# Methanococcus maripaludis guaAB – GMP synthase [glutamine-hydrolyzing] subunit B [Q6LYU3]

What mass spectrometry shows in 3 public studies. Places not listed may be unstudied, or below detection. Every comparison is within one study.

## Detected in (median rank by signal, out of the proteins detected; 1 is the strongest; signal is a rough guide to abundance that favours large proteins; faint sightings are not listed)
  cultured cells: no. 87 of 730 (3 studies, 82 to 250)
  cultured cells (Methanococcus maripaludis with Desulfovibrio vulgaris): no. 690 of 3000 (1 study)

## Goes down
  syntrophic coculture of Methanococcus maripaludis and Desulfovibrio vulgaris | HR2 coculture sample 300 vs ancestral coculture | 1.8-fold (n=5)
  syntrophic coculture of Methanococcus maripaludis and Desulfovibrio vulgaris | HR2 coculture sample 1000 vs ancestral coculture | 3.1-fold (n=5)